TFIP11 (Tuftelin-interacting protein 11) in Gallus gallus

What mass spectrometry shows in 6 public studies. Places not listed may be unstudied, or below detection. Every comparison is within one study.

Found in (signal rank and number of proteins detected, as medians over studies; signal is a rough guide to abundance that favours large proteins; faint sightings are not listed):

* bursa of Fabricius (Gallus gallus with Reticuloendotheliosis virus) — rank 1100 of 5600 (1 study)
* DT40 cells — rank 1600 of 5100 (2 studies, 1500 to 1700)
* midbrain — rank 2900 of 5800 (1 study)

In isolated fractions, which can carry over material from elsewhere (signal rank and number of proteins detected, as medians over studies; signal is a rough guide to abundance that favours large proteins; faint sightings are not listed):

* DT40 cells, chromatin — rank 1200 of 4200 (1 study)

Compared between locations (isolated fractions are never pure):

* migrasomes (collagen) vs cell body — Gallus gallus embryo cells — 1.9× lower (n=3)
* migrasomes (trypsin) vs cell body — Gallus gallus embryo cells — 1.8× lower (n=2)

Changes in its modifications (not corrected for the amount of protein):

* S55 phosphorylation (Q5ZII9): 4 h incubation at 37.8 °C vs diapause — chicken embryos (blastoderm) — 1.3× higher (n=3)